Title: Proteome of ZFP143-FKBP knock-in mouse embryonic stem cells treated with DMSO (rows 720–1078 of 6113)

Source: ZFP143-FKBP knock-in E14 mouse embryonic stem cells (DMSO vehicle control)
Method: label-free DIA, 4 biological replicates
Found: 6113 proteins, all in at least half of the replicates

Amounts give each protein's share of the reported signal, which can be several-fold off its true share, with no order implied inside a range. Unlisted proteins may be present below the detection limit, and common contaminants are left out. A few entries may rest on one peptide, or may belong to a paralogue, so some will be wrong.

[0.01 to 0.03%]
Protein AATF (Aatf)
ATP-binding cassette sub-family F member 1 (Abcf1)
Abl interactor 1 (Abi1)
3-ketoacyl-CoA thiolase A, peroxisomal (Acaa1a)
3-ketoacyl-CoA thiolase, mitochondrial (Acaa2)
Acyl-coenzyme A thioesterase 9, mitochondrial (Acot9)
Actin-like protein 6A (Actl6a)
Alpha-centractin (Actr1a/Actr1b)
Actin-related protein 2 (Actr2)
Actin-related protein 3 (Actr3)
Activator of 90 kDa heat shock protein ATPase homolog 1 (Ahsa1)
Apoptosis-inducing factor 1, mitochondrial (Aifm1)
Aminoacyl tRNA synthase complex-interacting multifunctional protein 2 (Aimp2)
Aldo-keto reductase family 1 member A1 (Akr1a1)
Aldehyde dehydrogenase, mitochondrial (Aldh2)
4-trimethylaminobutyraldehyde dehydrogenase (Aldh9a1)
Annexin A7 (Anxa7)
Apolipoprotein E (Apoe)
Actin-related protein 2/3 complex subunit 4 (Arpc4)
Histone chaperone ASF1A (Asf1a/Asf1b)
Potassium-transporting ATPase alpha chain 1 (Atp4a/Atp1a3/Atp1a2/…)
ATP synthase F(1) complex subunit gamma, mitochondrial (Atp5f1c)
ATPase inhibitor, mitochondrial (Atp5if1)
Large proline-rich protein BAG6 (Bag6)
Apoptosis regulator BAX (Bax)
BCAS3 microtubule associated cell migration factor (Bcas3)
Flavin reductase (NADPH) (Blvrb)
BolA-like protein 2 (Bola2)
Breast cancer type 1 susceptibility protein homolog (Brca1)
Bromodomain-containing protein 3 (Brd3/Brd4)
Ribosome biogenesis protein BRX1 homolog (Brix1)
Transcription factor BTF3 homolog 4 (Btf3l4)
Mitotic checkpoint protein BUB3 (Bub3)
eIF5-mimic protein 2 (Bzw1)
Cysteine--tRNA ligase, cytoplasmic (Cars1)
Caspase-3 (Casp3)
Catalase (Cat)
Cell division cycle and apoptosis regulator protein 1 (Ccar1)
Copper chaperone for superoxide dismutase (Ccs)
Cell division control protein 42 homolog (Cdc42)
Cadherin-1 (Cdh1)
Cyclin-dependent kinase 2 (Cdk2)
Cyclin-dependent kinase 2-associated protein 1 (Cdk2ap1)
MICOS complex subunit Mic19 (Chchd3)
Chromodomain-helicase-DNA-binding protein 4 (Chd4)
Charged multivesicular body protein 1a (Chmp1a)
Charged multivesicular body protein 4b (Chmp4b)
Anamorsin (Ciapin1)
Cytoskeleton-associated protein 2-like (Ckap2l)
Cyclin-dependent kinases regulatory subunit 2 (Cks2)
ATP-dependent Clp protease proteolytic subunit, mitochondrial (Clpp)
Conserved oligomeric Golgi complex subunit 1 (Cog1)
Coatomer subunit gamma-2 (Copg2/Copg1)
Cytochrome c oxidase subunit 5A, mitochondrial (Cox5a)
Cytochrome c oxidase subunit 6B1 (Cox6b1)
Cytochrome c oxidase subunit 6C (Cox6c)
Copine-3 (Cpne3)
Cysteine-rich protein 1 (Crip1)
Casein kinase II subunit alpha (Csnk2a1)
Casein kinase II subunit beta (Csnk2b)
Cleavage stimulation factor subunit 2 (Cstf2)
C-terminal-binding protein 2 (Ctbp2)
Catenin delta-1 (Ctnnd1)
CTP synthase 1 (Ctps1)
Spliceosome-associated protein CWC15 homolog (Cwc15)
Cytochrome b5 (Cyb5a)
Cytochrome b5 type B (Cyb5b)
NADH-cytochrome b5 reductase 3 (Cyb5r3)
Cytochrome c, somatic (Cycs)
CYFIP-related Rac1 interactor B (Cyrib)
Putative hydrolase DDAH2 (Ddah2)
ATP-dependent RNA helicase DDX1 (Ddx1)
ATP-dependent RNA helicase DDX18 (Ddx18)
ATP-dependent RNA helicase DDX19A (Ddx19a)
Probable ATP-dependent RNA helicase DDX27 (Ddx27)
ATP-dependent RNA helicase DDX42 (Ddx42)
ATP-dependent RNA helicase DDX51 (Ddx51)
Dihydrolipoyl dehydrogenase, mitochondrial (Dld)
Dihydrolipoyllysine-residue succinyltransferase component of 2-oxoglutarate dehydrogenase complex, mitochondrial (Dlst)
DnaJ homolog subfamily A member 2 (Dnaja2)
DnaJ homolog subfamily B member 1 (Dnajb1)
DNA (cytosine-5)-methyltransferase 1 (Dnmt1)
Aspartyl aminopeptidase (Dnpep)
Deoxynucleotidyltransferase terminal-interacting protein 2 (Dnttip2)
Dipeptidyl peptidase 3 (Dpp3)
Desmoglein-2 (Dsg2)
Thymidylate kinase (Dtymk)
Cytoplasmic dynein 1 heavy chain 1 (Dync1h1)
Enhancer of mRNA-decapping protein 4 (Edc4)
Eukaryotic translation initiation factor 1A (Eif1a/Eif1ax)
Eukaryotic translation initiation factor 3 subunit J-A (Eif3j1/Eif3j2)
Eukaryotic initiation factor 4A-III (Eif4a3)
Eukaryotic translation initiation factor 4E-binding protein 1 (Eif4ebp1)
Eukaryotic translation initiation factor 4 gamma 2 (Eif4g2)
Eukaryotic translation initiation factor 5B (Eif5b)
Elongator complex protein 1 (Elp1)
ER membrane protein complex subunit 8 (Emc8)
Emerin (Emd)
Band 4.1-like protein 2 (Epb41l2)
Endoplasmic reticulum resident protein 44 (Erp44)
Peptidyl-prolyl cis-trans isomerase FKBP5 (Fkbp5)
Peptidyl-prolyl cis-trans isomerase FKBP9 (Fkbp9)
Protein FRG1 (Frg1)
pre-rRNA 2'-O-ribose RNA methyltransferase FTSJ3 (Ftsj3)
H/ACA ribonucleoprotein complex subunit 1 (Gar1)
Glycine--tRNA ligase (Gars1)
GATA zinc finger domain-containing protein 1 (Gatad1)
Transcriptional repressor p66 alpha (Gatad2a)
Glycine cleavage system H protein, mitochondrial (Gcsh)
GDP-L-fucose synthase (Gfus)
Glutaredoxin-3 (Glrx3)
GMP synthase [glutamine-hydrolyzing] (Gmps)
Guanine nucleotide-binding protein G(I)/G(S)/G(T) subunit beta-2 (Gnb2)
Guanine nucleotide-binding protein G(I)/G(S)/G(O) subunit gamma-5 (Gng5)
Phospholipid hydroperoxide glutathione peroxidase GPX4 (Gpx4)
Glyoxylate reductase/hydroxypyruvate reductase (Grhpr)
GrpE protein homolog 1, mitochondrial (Grpel1)
Glutathione S-transferase Mu 1 (Gstm1)
General transcription factor IIE subunit 1 (Gtf2e1)
GTP-binding protein 4 (Gtpbp4)
Histone H1.0 (H1-0)
Histone H2A type 2-B (H2ac21)
Trifunctional enzyme subunit beta, mitochondrial (Hadhb)
Host cell factor 1 (Hcfc1)
Histone deacetylase 1 (Hdac1/Hdac2)
Heme-binding protein 1 (Hebp1)
Lymphocyte-specific helicase (Hells)
Beta-hexosaminidase subunit beta (Hexb)
Porphobilinogen deaminase (Hmbs)
Hypoxanthine-guanine phosphoribosyltransferase (Hprt1)
3-hydroxyacyl-CoA dehydrogenase type-2 (Hsd17b10)
HSPB1-associated protein 1 (Hspbap1)
Heat shock protein 105 kDa (Hsph1)
Isoleucine--tRNA ligase, cytoplasmic (Iars1)
Interferon-induced transmembrane protein 3 (Ifitm3)
Protein Red (Ik)
U3 small nucleolar ribonucleoprotein protein IMP4 (Imp4)
Inositol-3-phosphate synthase 1 (Isyna1)
Integrin beta-1 (Itgb1)
Protein Jade-1 (Jade1)
Jupiter microtubule associated homolog 2 (Jpt2)
Lysine-specific demethylase 3B (Kdm3b)
KH domain-containing, RNA-binding, signal transduction-associated protein 1 (Khdrbs1)
Importin subunit alpha-4 (Kpna3)
Endoribonuclease LACTB2 (Lactb2)
La-related protein 4 (Larp4)
DNA ligase 3 (Lig3)
LINE-1 retrotransposable element ORF1 protein (Lire1/Fnbp1)
Protein ERGIC-53 (Lman1)
Lamin-B2 (Lmnb2)
U6 snRNA-associated Sm-like protein LSm3 (Lsm3)
U6 snRNA-associated Sm-like protein LSm6 (Lsm6)
Putative RNA-binding protein Luc7-like 2 (Luc7l2/Luc7l)
Luc7-like protein 3 (Luc7l3)
Microtubule-actin cross-linking factor 1, isoforms 1/2/3/4 (Macf1)
Core histone macro-H2A.1 (Macroh2a1)
Microtubule-associated protein 1S (Map1s)
Mitogen-activated protein kinase 1 (Mapk1)
Mitogen-activated protein kinase 15 (Mapk15)
Microtubule-associated protein RP/EB family member 1 (Mapre1)
Methionine--tRNA ligase, cytoplasmic (Mars1)
Methylcrotonoyl-CoA carboxylase subunit alpha, mitochondrial (Mccc1)
Magnesium-dependent phosphatase 1 (Mdp1)
LRP chaperone MESD (Mesd)
Meiosis-specific nuclear structural protein 1 (Mns1)
Putative helicase MOV-10 (Mov10)
Metastasis-associated protein MTA2 (Mta2)
S-methyl-5'-thioadenosine phosphorylase (Mtap)
ATP synthase F(0) complex subunit 8 (Mtatp8)
Exosome RNA helicase MTR4 (Mtrex)
MYG1 exonuclease (Myg1)
N-alpha-acetyltransferase 11 (Naa11/Naa10)
N-acetylneuraminate-9-phosphate synthase (Nans)
Condensin complex subunit 2 (Ncaph)
Cytochrome c oxidase subunit NDUFA4 (Ndufa4)
NADH dehydrogenase [ubiquinone] 1 beta subcomplex subunit 8, mitochondrial (Ndufb8)
NADH-ubiquinone oxidoreductase 75 kDa subunit, mitochondrial (Ndufs1)
Ribosome quality control complex subunit NEMF (Nemf)
Na(+)/H(+) exchange regulatory cofactor NHE-RF1 (Nherf1)
H/ACA ribonucleoprotein complex subunit 2 (Nhp2)
MKI67 FHA domain-interacting nucleolar phosphoprotein (Nifk)
Omega-amidase NIT2 (Nit2)
60S ribosomal export protein NMD3 (Nmd3)
RNA-binding protein NOB1 (Nob1)
H/ACA ribonucleoprotein complex subunit 3 (Nop10)
28S rRNA (cytosine-C(5))-methyltransferase (Nop2)
Nitric oxide synthase-interacting protein (Nosip)
Puromycin-sensitive aminopeptidase (Npepps)
Ribosome biogenesis protein NSA2 homolog (Nsa2)
Vesicle-fusing ATPase (Nsf)
Cleavage and polyadenylation specificity factor subunit 5 (Nudt21)
ADP-sugar pyrophosphatase (Nudt5)
Nuclear mitotic apparatus protein 1 (Numa1)
Nuclear pore complex protein Nup133 (Nup133)
Nucleoporin NUP35 (Nup35)
Ornithine aminotransferase, mitochondrial (Oat)
Outer dense fiber protein 2 (Odf2)
Polyadenylate-binding protein-interacting protein 2B (Paip2b/Paip2)
p21-activated protein kinase-interacting protein 1 (Pak1ip1)
Protein RRP5 homolog (Pdcd11)
Programmed cell death protein 5 (Pdcd5)
Programmed cell death 6-interacting protein (Pdcd6ip)
Sister chromatid cohesion protein PDS5 homolog A (Pds5a)
Sister chromatid cohesion protein PDS5 homolog B (Pds5b)
Pescadillo homolog (Pes1)
Prefoldin subunit 6 (Pfdn6)
ATP-dependent 6-phosphofructokinase, liver type (Pfkl)
ATP-dependent 6-phosphofructokinase, platelet type (Pfkp)
6-phosphogluconolactonase (Pgls)
Phosphoacetylglucosamine mutase (Pgm3)
PHD finger-like domain-containing protein 5A (Phf5a)
Phospholipase A-2-activating protein (Plaa)
Pleckstrin homology domain-containing family F member 2 (Plekhf2)
Pyridoxal phosphate homeostasis protein (Plpbp)
Mitochondrial-processing peptidase subunit beta (Pmpcb/Uqcrc1)
DNA-directed RNA polymerases I, II, and III subunit RPABC2 (Polr2f)
DNA-directed RNA polymerases I, II, and III subunit RPABC4 (Polr2k)
Peptidyl-prolyl cis-trans isomerase E (Ppie)
Protein phosphatase 1G (Ppm1g)
Protein phosphatase 1 regulatory subunit 14B (Ppp1r14b)
Protein arginine N-methyltransferase 5 (Prmt5)
U4/U6 small nuclear ribonucleoprotein Prp3 (Prpf3)
Pre-mRNA-processing factor 6 (Prpf6)
Pre-mRNA-processing-splicing factor 8 (Prpf8)
Protein PRRC2B (Prrc2b)
Protein PRRC2C (Prrc2c/Prrc2b/Prrc2a)
Proteasome subunit alpha type-5 (Psma5)
Proteasome subunit beta type-1 (Psmb1)
Proteasome subunit beta type-7 (Psmb7)
26S proteasome non-ATPase regulatory subunit 5 (Psmd5)
26S proteasome non-ATPase regulatory subunit 7 (Psmd7)
Proteasome activator complex subunit 3 (Psme3)
Paraspeckle component 1 (Pspc1)
Pyrroline-5-carboxylate reductase 2 (Pycr2/Pycr1)
Partner of Y14 and mago (Pym1)
Ras-related protein Rab-18 (Rab18)
Ras-related protein Rab-35 (Rab35)
Ras-related protein Rab-7a (Rab7a)
Histone-binding protein RBBP7 (Rbbp7)
RNA-binding protein 4 (Rbm4)
RNA-binding protein 7 (Rbm7)
RNA-binding protein with multiple splicing 2 (Rbpms2)
Regulator of chromosome condensation (Rcc1)
Reticulocalbin-1 (Rcn1)
Radixin (Rdx)
Required for excision 1-B domain-containing protein (Rex1bd)
Replication factor C subunit 4 (Rfc4)
E3 ubiquitin-protein ligase RING2 (Rnf2)
mRNA cap guanine-N(7) methyltransferase (Rnmt)
Oxygen-regulated protein 1 (Rp1)
Ribosomal protein eL22-like 1 (Rpl22l1)
Dolichyl-diphosphooligosaccharide--protein glycosyltransferase subunit 1 (Rpn1)
Small ribosomal subunit protein eS27-like (Rps27l)
Ribosomal RNA processing protein 1 homolog B (Rrp1b)
Ribosome biogenesis regulatory protein homolog (Rrs1)
Arginine/serine-rich coiled-coil protein 2 (Rsrc2)
Protein S100-A11 (S100a11)
Histone deacetylase complex subunit SAP30 (Sap30)
Serine--tRNA ligase, cytoplasmic (Sars1)
U4/U6.U5 tri-snRNP-associated protein 1 (Sart1)
Spliceosome associated factor 3, U4/U6 recycling protein (Sart3)
Ribosome maturation protein SBDS (Sbds)
Vesicle-trafficking protein SEC22b (Sec22b)
SEC23-interacting protein (Sec23ip)
Protein transport protein Sec61 subunit beta (Sec61b)
Sentrin-specific protease 1 (Senp1)
Septin-11 (Septin11/Septin8/Septin6)
Septin-9 (Septin9)
Splicing factor 3B subunit 1 (Sf3b1)
Splicing factor 3B subunit 6 (Sf3b6)
SH3 domain-binding glutamic acid-rich-like protein 3 (Sh3bgrl3)
Endophilin-A1 (Sh3gl2)
Solute carrier family 2, facilitated glucose transporter member 3 (Slc2a3)
Large neutral amino acids transporter small subunit 1 (Slc7a5)
STE20-like serine/threonine-protein kinase (Slk)
Ribosome biogenesis protein SLX9 homolog (Slx9)
Structural maintenance of chromosomes protein 1A (Smc1a)
Survival of motor neuron-related-splicing factor 30 (Smndc1)
Smoothelin-like protein 2 (Smtnl2)
WD40 repeat-containing protein SMU1 (Smu1)
Histone-lysine N-methyltransferase SMYD3 (Smyd3)
U5 small nuclear ribonucleoprotein 200 kDa helicase (Snrnp200)
U2 small nuclear ribonucleoprotein A' (Snrpa1)
U2 small nuclear ribonucleoprotein B'' (Snrpb2)
SNW domain-containing protein 1 (Snw1)
Sorting nexin-5 (Snx5)
Protein SON (Son)
Spastin (Spast)
28S rRNA (uridine-N(3))-methyltransferase (Spout1)
Spectrin alpha chain, non-erythrocytic 1 (Sptan1)
Spermidine synthase (Srm)
Serine/arginine repetitive matrix protein 1 (Srrm1)
RNA polymerase II subunit A C-terminal domain phosphatase SSU72 (Ssu72)
Stomatin-like protein 2, mitochondrial (Stoml2)
Succinate--CoA ligase [ADP-forming] subunit beta, mitochondrial (Sucla2)
Tubulin-specific chaperone C (Tbcc)
T-box transcription factor TBX3 (Tbx3)
Very-long-chain enoyl-CoA reductase (Tecr)
THUMP domain-containing protein 1 (Thumpd1)
Cytotoxic granule associated RNA binding protein TIA1 (Tia1/Tial1)
Fructose-2,6-bisphosphatase TIGAR (Tigar)
Mitochondrial import inner membrane translocase subunit Tim13 (Timm13)
Mitochondrial import inner membrane translocase subunit Tim8 B (Timm8b)
Tight junction protein 2 (Tjp2)
Talin-1 (Tln1)
Translation machinery-associated protein 7 (Tma7)
Thymosin beta-10 (Tmsb10)
182 kDa tankyrase-1-binding protein (Tnks1bp1)
Trinucleotide repeat-containing gene 18 protein (Tnrc18)
Mitochondrial import receptor subunit TOM70 (Tomm70)
Tumor protein D52 (Tpd52)
Tropomyosin alpha-4 chain (Tpm4)
Tripeptidyl-peptidase 2 (Tpp2)
Multifunctional methyltransferase subunit TRM112-like protein (Trmt112)
Tubulin alpha-4A chain (Tuba4a/Tuba1c)
Thioredoxin domain-containing protein 12 (Txndc12)
Thymidylate synthase (Tyms)
Ubiquitin-ribosomal protein eL40 fusion protein (Uba52)
Ubiquitin-associated protein 2 (Ubap2)
(E3-independent) E2 ubiquitin-conjugating enzyme UBE2O (Ube2o)
Ubiquitin-conjugating enzyme E2 Z (Ube2z)
Ubiquitin-like protein 5 (Ubl5)
Ubiquilin-1 (Ubqln1)
Ubiquilin-4 (Ubqln4)
UBX domain-containing protein 1 (Ubxn1)
Ubiquitin carboxyl-terminal hydrolase isozyme L1 (Uchl1)
UDP-glucose:glycoprotein glucosyltransferase 1 (Uggt1)
Uridine 5'-monophosphate synthase (Umps)
Cytochrome b-c1 complex subunit 2, mitochondrial (Uqcrc2)
Cytochrome b-c1 complex subunit Rieske, mitochondrial (Uqcrfs1)
Cytochrome b-c1 complex subunit 6, mitochondrial (Uqcrh)
Cytochrome b-c1 complex subunit 8 (Uqcrq)
Ubiquitin carboxyl-terminal hydrolase 10 (Usp10)
Ubiquitin carboxyl-terminal hydrolase 39 (Usp39)
Ubiquitin carboxyl-terminal hydrolase 5 (Usp5)
Valine--tRNA ligase (Vars1)
Vinculin (Vcl)
Serine/threonine-protein kinase VRK1 (Vrk1)
WD repeat-containing protein 18 (Wdr18)
pre-mRNA 3' end processing protein WDR33 (Wdr33)
WD repeat-containing protein 43 (Wdr43)
Exportin-1 (Xpo1)
Y-box-binding protein 3 (Ybx3)
14-3-3 protein beta/alpha (Ywhab)
14-3-3 protein eta (Ywhah)
Zinc finger protein 57 (Zfp57)
Zinc finger protein 706 (Znf706)
Protein ZNRD2 (Znrd2)

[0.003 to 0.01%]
A-kinase anchor protein 8 (Akap8)
Coronin-1B (Coro1b)
Echinoderm microtubule-associated protein-like 6 (Eml6)
Endoplasmic reticulum resident protein 29 (Erp29)
Isocitrate dehydrogenase [NAD] subunit gamma 1, mitochondrial (Idh3g)
Cation-dependent mannose-6-phosphate receptor (M6pr)
Myosin regulatory light chain 12B (Myl12b)
NADH dehydrogenase [ubiquinone] 1 alpha subcomplex subunit 2 (Ndufa2)
Nuclear pore complex protein Nup98-Nup96 (Nup98)
Protocadherin beta-14 (Pcdhb14)
Splicing factor 3A subunit 1 (Sf3a1)